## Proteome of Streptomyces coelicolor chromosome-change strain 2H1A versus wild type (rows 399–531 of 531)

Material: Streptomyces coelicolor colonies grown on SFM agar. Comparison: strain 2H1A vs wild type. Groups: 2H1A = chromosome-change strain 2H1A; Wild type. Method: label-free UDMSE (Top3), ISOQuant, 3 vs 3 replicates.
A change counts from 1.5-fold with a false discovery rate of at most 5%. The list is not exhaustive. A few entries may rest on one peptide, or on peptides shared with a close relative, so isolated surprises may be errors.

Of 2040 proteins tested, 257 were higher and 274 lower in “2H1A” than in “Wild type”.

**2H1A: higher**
- SCO6522, Aminotransferase class I/classII large domain-containing protein — 1.7x, q=0.008
- sodF1, Superoxide dismutase [Fe-Zn] 1 — 1.7x, q=0.001
- SCO5362, Putative threonylcarbamoyl-AMP synthase — 1.7x, q=0.007
- disA, DNA integrity scanning protein DisA — 1.7x, q=0.002
- SCO0763, Oxidoreductase — 1.7x, q=0.009
- argC, N-acetyl-gamma-glutamyl-phosphate reductase — 1.7x, q=0.003
- SCO4109, Oxidoreductase — 1.7x, q=0.0009
- ilvE, Probable branched-chain-amino-acid aminotransferase — 1.7x, q=0.0008
- SCO1793, Secreted protein — 1.7x, q=0.002
- SCO2814, Methyltransferase — 1.7x, q=0.03
- SCO2004, Formate dehydrogenase — 1.7x, q=0.02
- SCO5329, DUF262 domain-containing protein — 1.7x, q=0.002
- SCO6148, Radical SAM protein — 1.7x, q=0.01
- SCO3013, DNA-binding response regulator MtrA — 1.6x, q=0.0009
- SCO0645 — 1.6x, q=0.04
- SCO4584, Membrane protein — 1.6x, q=0.004
- SCO2003 — 1.6x, q=0.0001
- mqnA, Chorismate dehydratase — 1.6x, q=0.03
- SCO6433, (S)-ureidoglycine aminohydrolase cupin domain-containing protein — 1.6x, q=0.01
- SCO1210, Transcriptional regulatory protein — 1.6x, q=0.002
- SCO0384, Membrane protein — 1.6x, q=0.003
- SCO2780, Secreted protein — 1.6x, q=0.001
- SCO0922, Reductase iron-sulfur protein — 1.6x, q=0.02
- SCO0289, Probable transcriptional regulator — 1.6x, q=0.03
- SCO2695, Sulfatase-modifying factor enzyme-like domain-containing protein — 1.6x, q=0.005
- SCO3156, Penicillin-binding protein (Putative secreted protein) — 1.6x, q=0.002
- SCO2287, Oxidoreductase — 1.6x, q=0.0005
- SCO2069, Dienelactone hydrolase domain-containing protein — 1.6x, q=0.001
- SCO6650, 6-carboxy-5,6,7,8-tetrahydropterin synthase — 1.6x, q=0.006
- SCO4869 — 1.6x, q=0.002
- SCO3577, Ion-transporting ATPase — 1.6x, q=0.01
- uvrA, UvrABC system protein A — 1.6x, q=0.0007
- galK, Galactokinase — 1.6x, q=0.005
- SCO5405, Transcriptional regulator — 1.6x, q=0.0007
- SCO3109 — 1.6x, q=0.005
- SCO3052, UDP-glucose 6-dehydrogenase — 1.6x, q=0.0007
- SCO5354 — 1.6x, q=0.0004
- SCO2135, Secreted protein — 1.6x, q=0.01
- SCO6010, Probable ABC-transport system ATP binding protein — 1.6x, q=0.005
- SCO1798, ABC transporter ATP-binding subunit — 1.6x, q=0.006
- SCO1676, Peptidase — 1.6x, q=0.0006
- SCO6661 — 1.6x, q=0.002
- SCO0277, Peptidase E — 1.6x, q=0.0009
- metK, S-adenosylmethionine synthase — 1.6x, q=0.0002
- SCO2362, Phosphoribosyltransferase — 1.5x, q=0.005
- rplT, Large ribosomal subunit protein bL20 — 1.5x, q=0.007
- SCO2666, Serine/threonine-protein kinase PknG — 1.5x, q=0.002
- SCO0364, Enoyl-CoA hydratase — 1.5x, q=0.02
- ptsH, Phosphocarrier protein HPr — 1.5x, q=0.003
- SCO3651 — 1.5x, q=0.01
- SCO3086, Lipoprotein — 1.5x, q=0.003
- SCO2837, Secreted protein — 1.5x, q=0.001
- SCO3667, Secreted solute-binding protein — 1.5x, q=0.005
- SCO6717, Putative acyl-[acyl-carrier-protein] desaturase DesA1 — 1.5x, q=0.05
- pstB, Phosphate import ATP-binding protein PstB — 1.5x, q=0.002
- SCO2676, Uncharacterized protein — 1.5x, q=0.004
- SCO4157, Protease — 1.5x, q=0.02
- SCO4244, Uncharacterized protein — 1.5x, q=0.04
- SCO4048, FAD-binding FR-type domain-containing protein — 1.5x, q=0.004
- SCO6407, Glutathione hydrolase proenzyme — 1.5x, q=0.0006
- SCO5566, ATP-dependent DNA helicase RecG — 1.5x, q=0.009
- SCO4921 — 1.5x, q=0.0001
- ligA1, DNA ligase 1 — 1.5x, q=0.0005
- SCO3899, Myo-inositol-1-phosphate synthase GAPDH-like domain-containing protein — 1.5x, q=0.0009

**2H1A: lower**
- SCO3041, AMP-dependent synthetase/ligase domain-containing protein — 1.7x, q=0.0008
- SCO4675, Rpn family recombination-promoting nuclease/putative transposase — 1.7x, q=0.001
- nuoI1, NADH-quinone oxidoreductase subunit I 1 — 1.7x, q=0.0006
- SCO2522, Uncharacterized protein — 1.7x, q=0.0006
- SCO5817, DNA hydrolase with mutT domain — 1.7x, q=0.0002
- SCO4636, UPF0336 protein SCO4636 — 1.7x, q=0.0001
- SCO1725, Lipase 1 — 1.7x, q=0.004
- glnR, Transcriptional regulatory protein GlnR — 1.7x, q=0.006
- SCO4419, Pyridoxamine 5'-phosphate oxidase N-terminal domain-containing protein — 1.7x, q=0.002
- SCO5249, Nucleotide-binding protein — 1.7x, q=0.0001
- SCO0881, Pirin family protein — 1.7x, q=0.05
- SCO6195, Acetyl-coenzyme A synthetase — 1.7x, q=0.001
- SCO5408, AIM24 family protein — 1.7x, q=0.009
- pglY, ATPase PglY — 1.7x, q=0.001
- SCO6225, Secreted protein — 1.7x, q=0.02
- fba, Fructose-bisphosphate aldolase — 1.7x, q=0.002
- SCO6198, Secreted protein — 1.7x, q=0.01
- SCO7360, YrdC-like domain-containing protein — 1.7x, q=0.002
- SCO4239, Small membrane protein — 1.7x, q=0.01
- SCO1038, Glyoxalase-like domain-containing protein — 1.7x, q=0.003
- SCO4678, HTH cro/C1-type domain-containing protein — 1.7x, q=0.003
- SCO2253, HTH cro/C1-type domain-containing protein — 1.7x, q=0.007
- SCO4684 — 1.7x, q=0.006
- SCO6754, Glycerol dehydrogenase — 1.7x, q=0.04
- SCO2754, Xylose isomerase-like TIM barrel domain-containing protein — 1.7x, q=0.002
- SCO4043, Type II toxin-antitoxin system VapB family antitoxin — 1.7x, q=0.008
- lexA, LexA repressor — 1.6x, q=0.0005
- SCO1048, Secreted protein — 1.6x, q=0.0004
- SCO2822, Decarboxylase — 1.6x, q=0.001
- SCO2838, Glucanase — 1.6x, q=0.003
- SCO4917, Purine nucleoside phosphorylase — 1.6x, q=0.02
- SCO2908, Metallo-beta-lactamase domain-containing protein — 1.6x, q=0.02
- SCO2487 — 1.6x, q=0.001
- SCO2035, Membrane protein — 1.6x, q=0.0003
- SCO4571 — 1.6x, q=0.01
- SCO6544, Membrane protein — 1.6x, q=0.008
- SCO6978, Carbohydrate kinase — 1.6x, q=0.04
- SCO3377, BlaI/MecI/CopY family transcriptional regulator — 1.6x, q=0.002
- sti1, Subtilase-type protease inhibitor — 1.6x, q=0.03
- nuoH, NADH-quinone oxidoreductase subunit H — 1.6x, q=0.002
- SCO1090, Phosphodiesterase — 1.6x, q=0.001
- SCO6769, Probable aminotransferase — 1.6x, q=0.004
- SCO2529, Neutral metalloproteinase — 1.6x, q=0.0005
- SCO4764, Dehydrogenase — 1.6x, q=0.02
- SCO1849 — 1.6x, q=0.002
- SCO0405, SAM-dependent methyltransferase — 1.6x, q=0.002
- SCO2275, Lipoprotein — 1.6x, q=0.004
- SCO3385, L-allo-threonine aldolase — 1.6x, q=0.002
- SCO3101, Lipoprotein — 1.6x, q=0.0004
- SCO5975 — 1.5x, q=0.005
- SCO2827, DUF3830 family protein — 1.5x, q=0.04
- SCO5466, Hydrolase — 1.5x, q=0.0003
- SCO2237, Lyase — 1.5x, q=0.006
- SCO3326, Epimerase — 1.5x, q=0.0005
- SCO4290, Possible trehalose-phosphate synthase — 1.5x, q=0.004
- argF, Ornithine carbamoyltransferase — 1.5x, q=0.007
- SCO0170, CBS domain-containing protein — 1.5x, q=0.02
- SCO4858, Succinate dehydrogenase membrane subunit — 1.5x, q=0.007
- SCO4331, Molecular chaperone Hsp90 — 1.5x, q=0.01
- SCO1840, ABC transporter ATP binding protein — 1.5x, q=0.008
- SCO2771, Phosphatase SCO2771 — 1.5x, q=0.004
- fbiC, FO synthase — 1.5x, q=0.05
- SCO5241, DAGKc domain-containing protein — 1.5x, q=0.004
- murE, UDP-N-acetylmuramoyl-L-alanyl-D-glutamate--2,6-diaminopimelate ligase — 1.5x, q=0.005
- SCO1796, Secreted protein — 1.5x, q=0.0003
- SCO7168, GntR-family transcriptional regulator — 1.5x, q=0.02
- SCO3540 — 1.5x, q=0.002
- SCO1163, ER-bound oxygenase mpaB/mpaB'/Rubber oxygenase catalytic domain-containing protein — 1.5x, q=0.001
- nuoG, NADH-quinone oxidoreductase subunit G — 1.5x, q=0.002